## Serpina3k Serine protease inhibitor A3K, Rattus norvegicus

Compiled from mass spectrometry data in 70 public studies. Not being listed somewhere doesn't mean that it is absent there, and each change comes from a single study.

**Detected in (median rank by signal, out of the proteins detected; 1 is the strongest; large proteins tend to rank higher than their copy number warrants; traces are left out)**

urine; no. 14 of 1900 (1 study)
bronchoalveolar lavage fluid; no. 26 of 470 (1 study)
cerebrospinal fluid; no. 40 of 730 (2 studies, 35 to 45)
blood serum; no. 46 of 660 (2 studies, 14 to 77)
blood plasma; no. 36 of 230 (3 studies, 29 to 120)
lung; no. 200 of 5100 (3 studies, 72 to 410)
testis; no. 200 of 3000 (4 studies, 90 to 1100)
blood; no. 150 of 1400 (1 study)
submandibular gland; no. 280 of 4700 (1 study)
heart left ventricle; no. 250 of 3300 (4 studies, 150 to 680)
neurointermediate lobe of pituitary; no. 410 of 7400 (2 studies, 320 to 500)
trigeminal ganglion; no. 350 of 4800 (1 study)
intestinal fluid; no. 110 of 480 (1 study)
right ventricle; no. 200 of 1000 (1 study)
heart; no. 330 of 2100 (11 studies, middle half 280 to 440)
spleen; no. 370 of 2600 (1 study)
muscle; no. 300 of 1400 (1 study)
periodontal ligament; no. 190 of 600 (1 study)
plantaris muscle; no. 260 of 1100 (1 study)
skeletal muscle; no. 410 of 2600 (2 studies, 210 to 600)
gastrocnemius muscle; no. 180 of 400 (1 study)
thymus; no. 610 of 3800 (1 study)
liver; no. 560 of 2900 (12 studies, middle half 360 to 840)
kidney; no. 700 of 4000 (6 studies, 430 to 1100)
colon; no. 520 of 1800 (1 study)
heart primordium; no. 1100 of 7200 (1 study)
cerebellum molecular layer; no. 960 of 5100 (1 study)
heart ventricle; no. 640 of 2100 (1 study)
primitive heart tube; no. 1200 of 7100 (1 study)
cerebellar white matter; no. 1100 of 4900 (1 study)
spinal cord; no. 1300 of 6200 (3 studies, 520 to 2800)
frontal cortex; no. 1400 of 6700 (1 study)
ovary; no. 1000 of 2400 (1 study)
prostate; no. 1300 of 3900 (1 study)
cochlea; no. 970 of 2000 (1 study)
brain; no. 1200 of 2800 (5 studies, 860 to 3400)
medial prefrontal cortex; no. 1700 of 4500 (1 study)
primary hepatocytes; no. 1300 of 2200 (1 study)
lateral septum; no. 2100 of 3800 (1 study)
hippocampus; no. 3200 of 5600 (3 studies, 2800 to 3600)
medial amygdala; no. 2900 of 4500 (1 study)
nucleus accumbens; no. 3900 of 5900 (2 studies, 2900 to 4800)
bone marrow mesenchymal stromal cells; no. 5000 of 7300 (1 study)

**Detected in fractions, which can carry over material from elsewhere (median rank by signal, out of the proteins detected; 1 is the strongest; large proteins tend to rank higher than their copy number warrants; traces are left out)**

urine, extracellular vesicles; no. 21 of 410 (1 study)
blood plasma, depleted of abundant proteins; no. 17 of 270 (3 studies, 15 to 57)
BxPC-3 cells, extracellular vesicles (Homo sapiens with Rattus norvegicus); no. 64 of 960 (1 study)
primary hepatocytes, culture medium; no. 87 of 720 (1 study)
liver, microsomes; no. 840 of 5400 (1 study)
right ventricle, mitochondria; no. 690 of 2500 (1 study)

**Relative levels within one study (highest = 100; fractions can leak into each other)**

heart 100, lung 66, testis 48, skeletal muscle 41, down to brain 4
lung 100, skeletal muscle 33, kidney 17, testis 16
testis 100, liver 74, kidney 52, brain 26

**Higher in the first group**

doxorubicin vs saline [hearts of young Sprague-Dawley rats, males and females pooled]: 1.9x (n=6)
4 h after 13.5 min ischemia-reperfusion vs early time point, without preconditioning [left ventricular myocardium of adult male Sprague-Dawley rats]: 2.2x (n=8)
Rbm20 knockout vs wild type [ventricular heart tissue of 3-week-old rats]: 3.1x (n=8)
6 h after oleic acid vs before treatment [lung tissue of rats]: 4.3x (n=3)
spinal cord injury vs sham-operated control [T10 spinal cord tissue of adult female rats]: 5.1x (n=3)
cryoapplication spinal cord injury site vs intact (15 h) [spinal cord of adult Sprague-Dawley rats]: 6.3x (n=2)

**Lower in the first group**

ZSF1 obese HFpEF vs WKY control [liver of rats]: 2.1x (n=5)

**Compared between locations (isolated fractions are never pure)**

brain vs liver [Rattus norvegicus]: 3.1x lower (n=3)
defect callus with scaffold vs contralateral bone, non-diabetic rats, 21 days [femoral bone tissue of rats]: 2.3x higher (n=4)
defect callus with scaffold vs contralateral bone, diabetic rats, 21 days [femoral bone tissue of rats]: 1.6x higher (n=4)
kidney vs lung [Rattus norvegicus]: 3.1x lower (n=8, technical repeats)
liver vs brain [Rattus norvegicus]: 6.9x higher (n=8, technical repeats)
lung vs kidney [Rattus norvegicus]: 5.4x higher (n=4)
skeletal muscle vs heart [Rattus norvegicus]: 2.1x lower (n=8, technical repeats)
leg muscle vs kidney [Rattus norvegicus]: 2.1x higher (n=4)